col-149 (COLlagen) in Caenorhabditis elegans [Q17417]

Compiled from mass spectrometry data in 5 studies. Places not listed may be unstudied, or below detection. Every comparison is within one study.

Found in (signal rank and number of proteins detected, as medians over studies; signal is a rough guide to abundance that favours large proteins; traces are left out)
L4 larva	#1100 of 1700 (1 study)
whole organism	#2600 of 4500 (1 study)
young adult	#3800 of 5400 (1 study)

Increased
ncl-1 RNAi vs control RNAi at adult day 2, in whole adult Caenorhabditis elegans worms fed E. coli HT115: 2.1× (n=5)
ncl-1 RNAi vs control RNAi at adult day 6, in whole adult Caenorhabditis elegans worms fed E. coli HT115: 1.6× (n=5)

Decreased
UV-B (60 mJ/cm2, 6 h) vs mock treatment, in whole L1 larvae of Caenorhabditis elegans (wild type N2): 130× (n=5)
UV-B (60 mJ/cm2, 6 h) vs mock treatment, in whole L1 larvae of Caenorhabditis elegans lin-52(n771) mutants: 170× (n=5)
tif-1A RNAi vs control RNAi at adult day 12, in whole adult Caenorhabditis elegans worms fed E. coli HT115: 1.9× (n=5)